# Cefoperazone and intestinal bile acids in female mice

Female mice received the broad-spectrum cephalosporin cefoperazone for 10 days and were sampled right after treatment ended. They were compared with untreated female mice. Many gut bacteria deconjugate host bile acids and convert them into secondary forms such as deoxycholic and lithocholic acid. Antibiotics that remove these bacteria are expected to shift the bile acid pool, which affects Clostridioides difficile spore germination.

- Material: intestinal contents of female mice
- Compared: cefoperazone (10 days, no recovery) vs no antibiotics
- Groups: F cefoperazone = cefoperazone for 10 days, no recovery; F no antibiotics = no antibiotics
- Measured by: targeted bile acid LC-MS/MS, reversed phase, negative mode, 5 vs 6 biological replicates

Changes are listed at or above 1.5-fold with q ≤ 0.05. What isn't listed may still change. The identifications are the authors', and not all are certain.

Of 25 compounds compared, none was higher and 10 lower in “F cefoperazone” than in “F no antibiotics”.

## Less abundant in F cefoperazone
- Deoxycholic acid  73000-fold, 5/5 agree
- Taurodeoxycholic acid  2100-fold, 5/5 agree
- Ursodeoxycholic acid  990-fold, 5/5 agree
- alpha-Muricholic acid  670-fold, 5/5 agree
- beta-Muricholic acid  320-fold, 5/5 agree
- Hyodeoxycholic acid  310-fold, 5/5 agree
- Omega-muricholic acid  150-fold, 5/5 agree
- Lithocholic acid  63-fold, 5/5 agree
- Hyocholic acid  53-fold, 5/5 agree
- Taurolithocholic acid  29-fold, 5/5 agree

Every compound that falls needs bacterial activity: unconjugated muricholic and hyocholic acids require deconjugation, and deoxycholic, lithocholic, omega-muricholic, hyodeoxycholic and ursodeoxycholic acid are bacterial products in mice. Nothing rises significantly. Folds this extreme mean these compounds became nearly undetectable.